Proteome changes in human MM.1S myeloma cells after 18 h of the cereblon molecular glue E14 (1 to 408 of 1224)

E14 is a pomalidomide-based molecular glue. It recruits the CRBN E3 ubiquitin ligase to selected 'neo-substrate' proteins, which are then ubiquitinated and destroyed by the proteasome. MM.1S multiple myeloma cells were exposed to 1 µM E14 or to DMSO vehicle for 18 h, and whole-cell proteomes were compared. Unlike pomalidomide, E14 also degrades the translation termination factor GSPT1, which may explain its toxicity in cells that do not depend on IKZF1 and IKZF3.

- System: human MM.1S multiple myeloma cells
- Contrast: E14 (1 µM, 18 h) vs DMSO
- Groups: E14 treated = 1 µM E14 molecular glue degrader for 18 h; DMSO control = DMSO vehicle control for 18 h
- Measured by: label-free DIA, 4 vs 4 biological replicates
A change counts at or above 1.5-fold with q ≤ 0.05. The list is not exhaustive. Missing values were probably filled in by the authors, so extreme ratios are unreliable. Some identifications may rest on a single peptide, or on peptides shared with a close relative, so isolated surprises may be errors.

Of 6995 proteins tested, 573 were higher and 651 lower in “E14 treated” than in “DMSO control”.

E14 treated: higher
Gene,Protein,Fold,Replicates agreeing
CLCC1,Chloride channel CLIC-like protein 1,5.2×,4/4
RANBP3,Ran-binding protein 3,4.7×,4/4
ZNF512B,Zinc finger protein 512B,4.6×,4/4
WFS1,Wolframin,4.5×,4/4
MBD1,Methyl-CpG-binding domain protein 1,4.4×,4/4
ATF3,Cyclic AMP-dependent transcription factor ATF-3,4.3×,4/4
IFRD1,Interferon-related developmental regulator 1,4.3×,4/4
ARMC10,Armadillo repeat-containing protein 10,4.1×,4/4
ATP2B4,Plasma membrane calcium-transporting ATPase 4,3.9×,4/4
PPRC1,Peroxisome proliferator-activated receptor gamma coactivator-related protein 1,3.8×,4/4
FHIP2B,FHF complex subunit HOOK-interacting protein 2B,3.7×,4/4
BNIP3L,BCL2/adenovirus E1B 19 kDa protein-interacting protein 3-like,3.5×,4/4
SYNE3,Nesprin-3,3.3×,4/4
OGFOD3,2-oxoglutarate and iron-dependent oxygenase domain-containing protein 3,3.3×,4/4
LEMD3,Inner nuclear membrane protein Man1,3.2×,4/4
DLST,"Dihydrolipoyllysine-residue succinyltransferase component of 2-oxoglutarate dehydrogenase complex, mitochondrial",3.1×,4/4
VAPA,Vesicle-associated membrane protein-associated protein A,3×,4/4
VEZT,Vezatin,2.9×,4/4
ATP5F1B,"ATP synthase subunit beta, mitochondrial",2.9×,4/4
JUN,Transcription factor Jun,2.9×,4/4
GSTZ1,Maleylacetoacetate isomerase,2.8×,4/4
HMOX2,Heme oxygenase 2,2.8×,4/4
RAB10,Ras-related protein Rab-10,2.8×,4/4
MTRES1,Mitochondrial transcription rescue factor 1,2.8×,4/4
SERPINB8,Serpin B8,2.8×,4/4
FAM210A,Protein FAM210A,2.8×,4/4
ECI1,"Enoyl-CoA delta isomerase 1, mitochondrial",2.7×,4/4
GFAP,Glial fibrillary acidic protein,2.7×,4/4
KLF3,Krueppel-like factor 3,2.7×,4/4
NUCB2,Nucleobindin-2,2.6×,4/4
MCFD2,Multiple coagulation factor deficiency protein 2,2.6×,4/4
MTDH,Protein LYRIC,2.6×,4/4
AIFM1,"Apoptosis-inducing factor 1, mitochondrial",2.6×,4/4
PRDX3,"Thioredoxin-dependent peroxide reductase, mitochondrial",2.6×,4/4
LEMD2,LEM domain-containing protein 2,2.6×,4/4
ATP5F1D,"ATP synthase F(1) complex subunit delta, mitochondrial",2.6×,4/4
MAVS,Mitochondrial antiviral-signaling protein,2.6×,4/4
ACO2,"Aconitate hydratase, mitochondrial",2.5×,4/4
STX3,Syntaxin-3,2.5×,4/4
ACAT1,"Acetyl-CoA acetyltransferase, mitochondrial",2.5×,4/4
CALR,Calreticulin,2.5×,4/4
F9,Coagulation factor IX,2.5×,4/4
DNAH5,Dynein axonemal heavy chain 5,2.5×,4/4
GLUD1/GLUD2,"Glutamate dehydrogenase 1, mitochondrial",2.4×,4/4
MDH2,"Malate dehydrogenase, mitochondrial",2.4×,4/4
NIPSNAP3A/NIPSNAP3B,Protein NipSnap homolog 3A,2.4×,4/4
BCAT2,"Branched-chain-amino-acid aminotransferase, mitochondrial",2.4×,4/4
GOT1,"Aspartate aminotransferase, cytoplasmic",2.4×,4/4
DDRGK1,DDRGK domain-containing protein 1,2.4×,4/4
ATP5F1C,"ATP synthase F(1) complex subunit gamma, mitochondrial",2.4×,4/4
SHMT2,"Serine hydroxymethyltransferase, mitochondrial",2.4×,4/4
C1QBP,"Complement component 1 Q subcomponent-binding protein, mitochondrial",2.3×,4/4
NUCKS1,Nuclear ubiquitous casein and cyclin-dependent kinase substrate 1,2.3×,4/4
ACOT13,Acyl-coenzyme A thioesterase 13,2.3×,4/4
ATP5F1A,"ATP synthase F(1) complex subunit alpha, mitochondrial",2.3×,4/4
STOML2,"Stomatin-like protein 2, mitochondrial",2.3×,4/4
ATP5IF1,"ATPase inhibitor, mitochondrial",2.3×,4/4
STIM1,Stromal interaction molecule 1,2.3×,4/4
BCAP31,B-cell receptor-associated protein 31,2.3×,4/4
MECP2,Methyl-CpG-binding protein 2,2.3×,4/4
PCCA,"Propionyl-CoA carboxylase alpha chain, mitochondrial",2.3×,4/4
PDHX,"Pyruvate dehydrogenase protein X component, mitochondrial",2.3×,4/4
MRPL18,Large ribosomal subunit protein uL18m,2.3×,4/4
NUDT15,Nucleotide triphosphate diphosphatase NUDT15,2.3×,4/4
ABHD10,"Palmitoyl-protein thioesterase ABHD10, mitochondrial",2.3×,4/4
NUCB1,Nucleobindin-1,2.3×,4/4
APOE,Apolipoprotein E,2.3×,4/4
RETREG2,Reticulophagy regulator 2,2.3×,4/4
EPDR1,Mammalian ependymin-related protein 1,2.3×,4/4
RMDN3,Regulator of microtubule dynamics protein 3,2.3×,4/4
PTCD2,"Pentatricopeptide repeat-containing protein 2, mitochondrial",2.3×,4/4
BHLHA15,Class A basic helix-loop-helix protein 15,2.3×,4/4
CLPP,"ATP-dependent Clp protease proteolytic subunit, mitochondrial",2.2×,4/4
PNPT1,"Polyribonucleotide nucleotidyltransferase 1, mitochondrial",2.2×,4/4
HSPD1,"60 kDa heat shock protein, mitochondrial",2.2×,4/4
DBT,"Lipoamide acyltransferase component of branched-chain alpha-keto acid dehydrogenase complex, mitochondrial",2.2×,4/4
SAP30L,Histone deacetylase complex subunit SAP30L,2.2×,4/4
ZNF22,Zinc finger protein 22,2.2×,4/4
COQ7,"NADPH-dependent 3-demethoxyubiquinone 3-hydroxylase, mitochondrial",2.2×,4/4
MRPS10,Small ribosomal subunit protein uS10m,2.2×,4/4
ATP5PF,"ATP synthase peripheral stalk subunit F6, mitochondrial",2.2×,4/4
ACAA2,"3-ketoacyl-CoA thiolase, mitochondrial",2.2×,4/4
TIMM50,Mitochondrial import inner membrane translocase subunit TIM50,2.2×,4/4
SDHB,"Succinate dehydrogenase [ubiquinone] iron-sulfur subunit, mitochondrial",2.2×,4/4
CEND1,Cell cycle exit and neuronal differentiation protein 1,2.2×,4/4
UQCC1,Ubiquinol-cytochrome c reductase complex assembly factor 1,2.2×,4/4
STX18,Syntaxin-18,2.2×,4/4
XPC,DNA repair protein complementing XP-C cells,2.2×,4/4
BCL2L13,Bcl-2-like protein 13,2.2×,4/4
F10,Coagulation factor X,2.2×,4/4
HSPE1,"10 kDa heat shock protein, mitochondrial",2.2×,4/4
C6orf47,Uncharacterized protein C6orf47,2.2×,4/4
MRPL58,Large ribosomal subunit protein mL62,2.2×,4/4
DNAJC1,DnaJ homolog subfamily C member 1,2.2×,4/4
PPCDC,Phosphopantothenoylcysteine decarboxylase,2.2×,4/4
MIA2,Melanoma inhibitory activity protein 2,2.2×,4/4
HINT2,Adenosine 5'-monophosphoramidase HINT2,2.2×,4/4
TIMM9,Mitochondrial import inner membrane translocase subunit Tim9,2.2×,4/4
PPIF,"Peptidyl-prolyl cis-trans isomerase F, mitochondrial",2.2×,4/4
GSN,Gelsolin,2.2×,4/4
DNAH8,Dynein axonemal heavy chain 8,2.2×,4/4
PHB2,Prohibitin-2,2.2×,4/4
GRPEL1,"GrpE protein homolog 1, mitochondrial",2.2×,4/4
PCCB,"Propionyl-CoA carboxylase beta chain, mitochondrial",2.2×,4/4
PDP1,"[Pyruvate dehydrogenase [acetyl-transferring]]-phosphatase 1, mitochondrial",2.2×,4/4
MRPL49,Large ribosomal subunit protein mL49,2.1×,4/4
MCCC2,"Methylcrotonoyl-CoA carboxylase beta chain, mitochondrial",2.1×,4/4
ME2,"NAD-dependent malic enzyme, mitochondrial",2.1×,4/4
DNAJC5,DnaJ homolog subfamily C member 5,2.1×,4/4
FXN,"Frataxin, mitochondrial",2.1×,4/4
NDUFA5,NADH dehydrogenase [ubiquinone] 1 alpha subcomplex subunit 5,2.1×,4/4
NDUFAF2,NADH dehydrogenase [ubiquinone] 1 alpha subcomplex assembly factor 2,2.1×,4/4
HIBADH,"3-hydroxyisobutyrate dehydrogenase, mitochondrial",2.1×,4/4
FAHD1,"Oxaloacetate tautomerase FAHD1, mitochondrial",2.1×,4/4
HIBCH,"3-hydroxyisobutyryl-CoA hydrolase, mitochondrial",2.1×,4/4
VTI1B,Vesicle transport through interaction with t-SNAREs homolog 1B,2.1×,4/4
ATP5F1E/ATP5F1EP2,"ATP synthase F(1) complex subunit epsilon, mitochondrial",2.1×,4/4
NDUFS4,"NADH dehydrogenase [ubiquinone] iron-sulfur protein 4, mitochondrial",2.1×,4/4
PYCR1,"Pyrroline-5-carboxylate reductase 1, mitochondrial",2.1×,4/4
OXCT1/OXCT2,"Succinyl-CoA:3-ketoacid coenzyme A transferase 1, mitochondrial",2.1×,4/4
MRPL40,Large ribosomal subunit protein mL40,2.1×,4/4
RAB8B,Ras-related protein Rab-8B,2.1×,4/4
ECH1,"Delta(3,5)-Delta(2,4)-dienoyl-CoA isomerase, mitochondrial",2.1×,4/4
CLYBL,"Citramalyl-CoA lyase, mitochondrial",2.1×,4/4
RIDA,2-iminobutanoate/2-iminopropanoate deaminase,2.1×,4/4
ECHS1,"Enoyl-CoA hydratase, mitochondrial",2.1×,4/4
CBR4,3-oxoacyl-[acyl-carrier-protein] reductase,2.1×,4/4
PROS1,Vitamin K-dependent protein S,2.1×,4/4
AFG3L2,Mitochondrial inner membrane m-AAA protease component AFG3L2,2.1×,4/4
TOR1AIP2,Torsin-1A-interacting protein 2,2.1×,4/4
TFAM,"Transcription factor A, mitochondrial",2.1×,4/4
GPX3,Glutathione peroxidase 3,2.1×,4/4
ZNF384,Zinc finger protein 384,2.1×,4/4
RAP2A/RAP2B/RAP2C,Ras-related protein Rap-2a,2.1×,4/4
ATP5PO,"ATP synthase peripheral stalk subunit OSCP, mitochondrial",2.1×,4/4
ATPAF2,ATP synthase mitochondrial F1 complex assembly factor 2,2.1×,4/4
LYRM2,LYR motif-containing protein 2,2.1×,4/4
MRPS26,Small ribosomal subunit protein mS26,2.1×,4/4
CCL3/CCL3L1,C-C motif chemokine 3,2.1×,4/4
ALDH5A1,"Succinate-semialdehyde dehydrogenase, mitochondrial",2.1×,4/4
CLEC3B,Tetranectin,2×,4/4
HSCB,Iron-sulfur cluster co-chaperone protein HscB,2×,4/4
FIS1,Mitochondrial fission 1 protein,2×,4/4
FH,"Fumarate hydratase, mitochondrial",2×,4/4
DLD,"Dihydrolipoyl dehydrogenase, mitochondrial",2×,4/4
MRPS23,Small ribosomal subunit protein mS23,2×,4/4
ACAD8,"Isobutyryl-CoA dehydrogenase, mitochondrial",2×,4/4
GPX1,Glutathione peroxidase 1,2×,4/4
ETFDH,"Electron transfer flavoprotein-ubiquinone oxidoreductase, mitochondrial",2×,4/4
CHCHD4,Mitochondrial intermembrane space import and assembly protein 40,2×,4/4
POLG2,DNA polymerase subunit gamma-2,2×,4/4
PITRM1,"Presequence protease, mitochondrial",2×,4/4
AK3,"GTP:AMP phosphotransferase AK3, mitochondrial",2×,4/4
TIMM44,Mitochondrial import inner membrane translocase subunit TIM44,2×,4/4
CTNNB1,Catenin beta-1,2×,4/4
DNAJA3,"DnaJ homolog subfamily A member 3, mitochondrial",2×,4/4
MRPL1,Large ribosomal subunit protein uL1m,2×,4/4
THBS4,Thrombospondin-4,2×,4/4
MESD,LRP chaperone MESD,2×,4/4
MLYCD,"Malonyl-CoA decarboxylase, mitochondrial",2×,4/4
MCAT,"Malonyl-CoA-acyl carrier protein transacylase, mitochondrial",2×,4/4
ZNF512,Zinc finger protein 512,2×,4/4
MCEE,"Methylmalonyl-CoA epimerase, mitochondrial",2×,4/4
LIPT2,"Octanoyl-[acyl-carrier-protein]:protein N-octanoyltransferase LIPT2, mitochondrial",2×,4/4
AUH,"Methylglutaconyl-CoA hydratase, mitochondrial",2×,4/4
FAHD2B,"Oxaloacetate tautomerase FAHD2B, mitochondrial",2×,4/4
TRAP1,"Heat shock protein 75 kDa, mitochondrial",2×,4/4
ZDHHC5,Palmitoyltransferase ZDHHC5,2×,4/4
FAM133A/FAM133B,Protein FAM133A,2×,4/4
CALU,Calumenin,2×,4/4
OXLD1,Oxidoreductase-like domain-containing protein 1,2×,4/4
NDUFS2,"NADH dehydrogenase [ubiquinone] iron-sulfur protein 2, mitochondrial",2×,4/4
NME4,"Nucleoside diphosphate kinase, mitochondrial",2×,4/4
ERP44,Endoplasmic reticulum resident protein 44,2×,4/4
MRPL55,Large ribosomal subunit protein mL55,2×,4/4
MRPS28,Small ribosomal subunit protein bS1m,2×,4/4
BPHL,Serine hydrolase BPHL,2×,4/4
LCP1,Plastin-2,2×,4/4
GATD3,"Glutamine amidotransferase-like class 1 domain-containing protein 3, mitochondrial",2×,4/4
HADH,"Hydroxyacyl-coenzyme A dehydrogenase, mitochondrial",2×,4/4
OXSM,"3-oxoacyl-[acyl-carrier-protein] synthase, mitochondrial",2×,4/4
ADPGK,ADP-dependent glucokinase,2×,4/4
NFU1,"NFU1 iron-sulfur cluster scaffold homolog, mitochondrial",2×,4/4
IARS2,"Isoleucine--tRNA ligase, mitochondrial",2×,4/4
DNLZ,DNL-type zinc finger protein,2×,4/4
MRPL38,Large ribosomal subunit protein mL38,2×,4/4
ARHGEF40,Rho guanine nucleotide exchange factor 40,2×,4/4
LMNB2,Lamin-B2,2×,4/4
PTCD3,Small ribosomal subunit protein mS39,2×,4/4
FHIT,Bis(5'-adenosyl)-triphosphatase,1.9×,4/4
CNMD,Leukocyte cell-derived chemotaxin 1,1.9×,4/4
TP53I3,Quinone oxidoreductase PIG3,1.9×,4/4
FDX2,"Ferredoxin-2, mitochondrial",1.9×,4/4
MANF,Mesencephalic astrocyte-derived neurotrophic factor,1.9×,4/4
SULT1C2,Sulfotransferase 1C2,1.9×,4/4
MGAT2,"Alpha-1,6-mannosyl-glycoprotein 2-beta-N-acetylglucosaminyltransferase",1.9×,4/4
MRPL44,Large ribosomal subunit protein mL44,1.9×,4/4
MRPS31,Small ribosomal subunit protein mS31,1.9×,4/4
KTN1,Kinectin,1.9×,4/4
KGD4,Alpha-ketoglutarate dehydrogenase component 4,1.9×,4/4
F13A1,Coagulation factor XIII A chain,1.9×,4/4
MRPL35,Large ribosomal subunit protein bL35m,1.9×,4/4
AGMAT,"Guanidino acid hydrolase, mitochondrial",1.9×,4/4
NT5DC3,5'-nucleotidase domain-containing protein 3,1.9×,4/4

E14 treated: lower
Gene,Name,Fold,Replicates agreeing
IKZF3,Zinc finger protein Aiolos,45×,4/4
GSPT1,Eukaryotic peptide chain release factor GTP-binding subunit ERF3A,25×,4/4
GSPT2,Eukaryotic peptide chain release factor GTP-binding subunit ERF3B,24×,4/4
RNF14,E3 ubiquitin-protein ligase RNF14,10×,4/4
MAF,Transcription factor Maf,8.1×,4/4
ATF6,Cyclic AMP-dependent transcription factor ATF-6 alpha,7.2×,4/4
PRRC2C,Protein PRRC2C,7.2×,4/4
IVNS1ABP,Influenza virus NS1A-binding protein,7.2×,4/4
LRRC58,Leucine-rich repeat-containing protein 58,7×,4/4
ORC6,Origin recognition complex subunit 6,6.5×,4/4
NUAK1,NUAK family SNF1-like kinase 1,6.2×,4/4
MYC,Myc proto-oncogene protein,6×,4/4
TMEM230,Transmembrane protein 230,5.7×,4/4
GBP4,Guanylate-binding protein 4,5.6×,4/4
CYREN,Cell cycle regulator of non-homologous end joining,5.6×,4/4
ALG1,Chitobiosyldiphosphodolichol beta-mannosyltransferase,5.5×,4/4
KLHL6,Kelch-like protein 6,5.5×,4/4
STK17A,Serine/threonine-protein kinase 17A,5.5×,4/4
TRIM11,E3 ubiquitin-protein ligase TRIM11,5.4×,4/4
CDK4,Cyclin-dependent kinase 4,5.1×,4/4
SKP2,S-phase kinase-associated protein 2,5×,4/4
PWWP3A,PWWP domain-containing DNA repair factor 3A,5×,4/4
PNPLA2,Patatin-like phospholipase domain-containing protein 2,5×,4/4
RAB28,Ras-related protein Rab-28,4.9×,4/4
FBXL6,F-box/LRR-repeat protein 6,4.9×,4/4
PJA2,E3 ubiquitin-protein ligase Praja-2,4.8×,4/4
CCND2,G1/S-specific cyclin-D2,4.8×,4/4
LAPTM5,Lysosomal-associated transmembrane protein 5,4.7×,4/4
DYNC2I2,Cytoplasmic dynein 2 intermediate chain 2,4.6×,4/4
UBE2C,Ubiquitin-conjugating enzyme E2 C,4.6×,4/4
GEN1,Flap endonuclease GEN homolog 1,4.4×,4/4
ETS1,Protein C-ets-1,4.4×,4/4
DNA2,DNA replication ATP-dependent helicase/nuclease DNA2,4.3×,4/4
CYTH1,Cytohesin-1,4.2×,4/4
PET100,"Protein PET100 homolog, mitochondrial",4.2×,4/4
TYMS,Thymidylate synthase,4.2×,4/4
FBXO5,F-box only protein 5,4.1×,4/4
RRN3,RNA polymerase I-specific transcription initiation factor RRN3,4.1×,4/4
ZFP91,E3 ubiquitin-protein ligase ZFP91,4.1×,4/4
OCIAD2,OCIA domain-containing protein 2,4×,4/4
USP20,Ubiquitin carboxyl-terminal hydrolase 20,4×,4/4
FAM83D,Protein FAM83D,4×,4/4
MRFAP1,MORF4 family-associated protein 1,3.9×,4/4
IKZF1,DNA-binding protein Ikaros,3.9×,4/4
FOXN2,Forkhead box protein N2,3.9×,4/4
ETNK1,Ethanolamine kinase 1,3.9×,4/4
ASB3,Ankyrin repeat and SOCS box protein 3,3.9×,4/4
ZFAND5,AN1-type zinc finger protein 5,3.8×,4/4
CCNDBP1,Cyclin-D1-binding protein 1,3.8×,4/4
CDC25C,M-phase inducer phosphatase 3,3.7×,4/4
PDIK1L,Serine/threonine-protein kinase PDIK1L,3.7×,4/4
NEIL2,Endonuclease 8-like 2,3.7×,4/4
CYTIP,Cytohesin-interacting protein,3.7×,4/4
REX1BD,Required for excision 1-B domain-containing protein,3.6×,4/4
NDUFB3,NADH dehydrogenase [ubiquinone] 1 beta subcomplex subunit 3,3.6×,4/4
KLF13,Krueppel-like factor 13,3.6×,4/4
ZWINT,Outer kinetochore KNL1 complex subunit ZWINT,3.6×,4/4
SCRIB,SCRIB overlapping open reading frame protein,3.5×,4/4
MITF,Microphthalmia-associated transcription factor,3.5×,4/4
MKNK2,MAP kinase-interacting serine/threonine-protein kinase 2,3.5×,4/4
ITM2C,Integral membrane protein 2C,3.5×,4/4
MCL1,Induced myeloid leukemia cell differentiation protein Mcl-1,3.5×,4/4
ZFP36L2/ZFP36L1,mRNA decay activator protein ZFP36L2,3.4×,4/4
DOK3,Docking protein 3,3.4×,4/4
UBL5,Ubiquitin-like protein 5,3.4×,4/4
TIMELESS,Protein timeless homolog,3.4×,4/4
SPAG5,Sperm-associated antigen 5,3.3×,4/4
PTTG1,Securin,3.3×,4/4
RNF115,E3 ubiquitin-protein ligase RNF115,3.3×,4/4
CKS2,Cyclin-dependent kinases regulatory subunit 2,3.3×,4/4
JCHAIN,Immunoglobulin J chain,3.3×,4/4
ORMDL3,ORM1-like protein 3,3.3×,4/4
TCF4,Transcription factor 4,3.3×,4/4
LMO4,LIM domain transcription factor LMO4,3.2×,4/4
RBM23,Probable RNA-binding protein 23,3.2×,4/4
FBH1,F-box DNA helicase 1,3.2×,4/4
UBE2T,Ubiquitin-conjugating enzyme E2 T,3.1×,4/4
C12orf57,Protein C10,3.1×,4/4
SEC14L1,SEC14-like protein 1,3.1×,4/4
MDM2,E3 ubiquitin-protein ligase Mdm2,3.1×,4/4
CENPE,Centromere-associated protein E,3.1×,4/4
RHOH,Rho-related GTP-binding protein RhoH,3.1×,4/4
KIFC3,Kinesin-like protein KIFC3,3×,4/4
FXR1,Fragile X mental retardation syndrome-related protein 1,3×,4/4
RARA,Retinoic acid receptor alpha,3×,4/4
COA5,Cytochrome c oxidase assembly factor 5,3×,4/4
FAAP100,Fanconi anemia core complex-associated protein 100,3×,4/4
WDR54,WD repeat-containing protein 54,3×,4/4
MEX3C,RNA-binding E3 ubiquitin-protein ligase MEX3C,2.9×,4/4
ARHGAP19,Rho GTPase-activating protein 19,2.9×,4/4
NDUFB1,NADH dehydrogenase [ubiquinone] 1 beta subcomplex subunit 1,2.9×,4/4
STK17B,Serine/threonine-protein kinase 17B,2.9×,4/4
FAM117B,Protein FAM117B,2.9×,4/4
ARID5A,AT-rich interactive domain-containing protein 5A,2.9×,4/4
QPCT,Glutaminyl-peptide cyclotransferase,2.9×,4/4
CHCHD2/CHCHD2P9,Coiled-coil-helix-coiled-coil-helix domain-containing protein 2,2.9×,4/4
SPRYD3,SPRY domain-containing protein 3,2.9×,4/4
NEU1,Sialidase-1,2.9×,4/4
CCNB2,G2/mitotic-specific cyclin-B2,2.9×,4/4
KIF18B,Kinesin-like protein KIF18B,2.9×,4/4
ANKRD39,Ankyrin repeat domain-containing protein 39,2.9×,4/4
IQGAP3,Ras GTPase-activating-like protein IQGAP3,2.9×,4/4
SERF2,Small EDRK-rich factor 2,2.9×,4/4
TFAP4,Transcription factor AP-4,2.8×,4/4
CSNK1D/CSNK1E,Casein kinase I isoform delta,2.8×,4/4
POC1A,POC1 centriolar protein homolog A,2.8×,4/4
PLK1,Serine/threonine-protein kinase PLK1,2.8×,4/4
SKA1,SKA complex subunit 1,2.8×,4/4
REEP4,Receptor expression-enhancing protein 4,2.8×,4/4
ATF7,Cyclic AMP-dependent transcription factor ATF-7,2.8×,4/4
KIF22,Kinesin-like protein KIF22,2.8×,4/4
KLHL11,Kelch-like protein 11,2.7×,4/4
HLA-E,"HLA class I histocompatibility antigen, alpha chain E",2.7×,4/4
NDUFB9,NADH dehydrogenase [ubiquinone] 1 beta subcomplex subunit 9,2.7×,4/4
KNL1,Outer kinetochore KNL1 complex subunit KNL1,2.7×,4/4
TBC1D30,TBC1 domain family member 30,2.7×,4/4
ECT2,Protein ECT2,2.7×,4/4
EMC3,ER membrane protein complex subunit 3,2.7×,4/4
MAGED1,Melanoma-associated antigen D1,2.7×,4/4
MELK,Maternal embryonic leucine zipper kinase,2.7×,4/4
KLHL42,Kelch-like protein 42,2.7×,4/4
CHST12,Carbohydrate sulfotransferase 12,2.6×,4/4
FAM111B,Serine protease FAM111B,2.6×,4/4
FIRRM,FIGNL1-interacting regulator of recombination and mitosis,2.6×,4/4
LRR1,Leucine-rich repeat protein 1,2.6×,4/4
PCLAF,PCNA-associated factor,2.6×,4/4
CENPF,Centromere protein F,2.6×,4/4
USP37,Ubiquitin carboxyl-terminal hydrolase 37,2.6×,4/4
SMYD2,N-lysine methyltransferase SMYD2,2.6×,4/4
NDUFB4,NADH dehydrogenase [ubiquinone] 1 beta subcomplex subunit 4,2.6×,4/4
KEAP1,Kelch-like ECH-associated protein 1,2.6×,4/4
ALKBH7,"Alpha-ketoglutarate-dependent dioxygenase alkB homolog 7, mitochondrial",2.6×,4/4
VHL,von Hippel-Lindau disease tumor suppressor,2.6×,4/4
NUGGC,Nuclear GTPase SLIP-GC,2.6×,4/4
MLF2,Myeloid leukemia factor 2,2.6×,4/4
RNF138,E3 ubiquitin-protein ligase RNF138,2.6×,4/4
CDC20,Cell division cycle protein 20 homolog,2.6×,4/4
HELLS,Lymphoid-specific helicase,2.6×,4/4
JAK1,Tyrosine-protein kinase JAK1,2.6×,4/4
TCF3,Transcription factor E2-alpha,2.6×,4/4
RNF181,E3 ubiquitin-protein ligase RNF181,2.5×,4/4
MIS18A,Protein Mis18-alpha,2.5×,4/4
ACD,Adrenocortical dysplasia protein homolog,2.5×,4/4
TJP1,Tight junction protein ZO-1,2.5×,4/4
OIP5,Protein Mis18-beta,2.5×,4/4
STXBP4,Syntaxin-binding protein 4,2.5×,4/4
CHEK1,Serine/threonine-protein kinase Chk1,2.5×,4/4
SNX20,Sorting nexin-20,2.5×,4/4
ZBED1,E3 SUMO-protein ligase ZBED1,2.5×,4/4
CDC123,Translation initiation factor eIF2 assembly protein,2.5×,4/4
REST,RE1-silencing transcription factor,2.5×,4/4
SNCAIP,Synphilin-1,2.5×,4/4
UBE2S,Ubiquitin-conjugating enzyme E2 S,2.5×,4/4
LY96,Lymphocyte antigen 96,2.5×,4/4
DTX3L,E3 ubiquitin-protein ligase DTX3L,2.5×,4/4
GRB7,Growth factor receptor-bound protein 7,2.4×,4/4
ZNF552,Zinc finger protein 552,2.4×,4/4
FIGNL1,Fidgetin-like protein 1,2.4×,4/4
DCAF15,DDB1- and CUL4-associated factor 15,2.4×,4/4
CCDC77,Coiled-coil domain-containing protein 77,2.4×,4/4
B4GALT1,"Beta-1,4-galactosyltransferase 1",2.4×,4/4
TENT2,Poly(A) RNA polymerase GLD2,2.4×,4/4
DNAJC11,DnaJ homolog subfamily C member 11,2.4×,4/4
SLC9A6,Sodium/hydrogen exchanger 6,2.4×,4/4
MAP3K11,Mitogen-activated protein kinase kinase kinase 11,2.4×,4/4
SHCBP1,SHC SH2 domain-binding protein 1,2.4×,4/4
TNFRSF13B,Tumor necrosis factor receptor superfamily member 13B,2.4×,4/4
SHROOM1,Protein Shroom1,2.4×,4/4
ZNF706,Zinc finger protein 706,2.4×,4/4
ASF1B,Histone chaperone ASF1B,2.4×,4/4
TTK,Dual specificity protein kinase TTK,2.4×,4/4
CASP2,Caspase-2,2.4×,4/4
NSD1,"Histone-lysine N-methyltransferase, H3 lysine-36 specific",2.4×,4/4
SP100,Nuclear autoantigen Sp-100,2.4×,4/4
TRIM26,Tripartite motif-containing protein 26,2.4×,4/4
BCOR,BCL-6 corepressor,2.4×,4/4
CBX6,Chromobox protein homolog 6,2.4×,4/4
HYLS1,Centriolar and ciliogenesis-associated protein HYLS1,2.4×,4/4
CRY2,Cryptochrome-2,2.4×,4/4
OBI1,ORC ubiquitin ligase 1,2.4×,4/4
KLHDC3,Kelch domain-containing protein 3,2.4×,4/4
PEG10,Retrotransposon-derived protein PEG10,2.4×,4/4
SENP5,Sentrin-specific protease 5,2.3×,4/4
STAT2,Signal transducer and activator of transcription 2,2.3×,4/4
TRMT44,Probable tRNA (uracil-O(2)-)-methyltransferase,2.3×,4/4
NUDT4/NUDT4B,Diphosphoinositol polyphosphate phosphohydrolase 2,2.3×,4/4
ULK1,Serine/threonine-protein kinase ULK1,2.3×,4/4
KIF20A,Kinesin-like protein KIF20A,2.3×,4/4
PLEKHM1,Pleckstrin homology domain-containing family M member 1,2.3×,4/4
C15orf39,Uncharacterized protein C15orf39,2.3×,4/4
BUB1,Mitotic checkpoint serine/threonine-protein kinase BUB1,2.3×,4/4
TYK2,Non-receptor tyrosine-protein kinase TYK2,2.3×,4/4
CCHCR1,Coiled-coil alpha-helical rod protein 1,2.3×,4/4
USP27X/USP22,Ubiquitin carboxyl-terminal hydrolase 27,2.3×,4/4
CFAP36,Cilia- and flagella-associated protein 36,2.3×,4/4
POC5,Centrosomal protein POC5,2.3×,4/4
MAP1LC3B/MAP1LC3A/MAP1LC3B2,Microtubule-associated protein 1 light chain 3 beta,2.3×,4/4
SH3RF3,E3 ubiquitin-protein ligase SH3RF3,2.3×,4/4
ZNF428,Zinc finger protein 428,2.3×,4/4
CALCOCO2,Calcium-binding and coiled-coil domain-containing protein 2,2.3×,4/4
FOXP1,Forkhead box protein P1,2.3×,4/4
FZR1,Fizzy-related protein homolog,2.3×,4/4
MARCHF7,E3 ubiquitin-protein ligase MARCHF7,2.3×,4/4
BRAT1,Integrator complex assembly factor BRAT1,2.3×,4/4

The lymphoid transcription factor Aiolos (IKZF3) and the release factors GSPT1 and GSPT2 show the strongest decreases, as expected for direct CRBN neo-substrates. MYC, MAF, cyclin D2 and CDK4 also fall, which is consistent with collapse of the myeloma transcriptional program downstream of IKZF3 loss. Stress-response factors such as ATF3 and JUN rise; because E14 is highly cytotoxic, many of the smaller changes are likely secondary effects rather than direct degradation.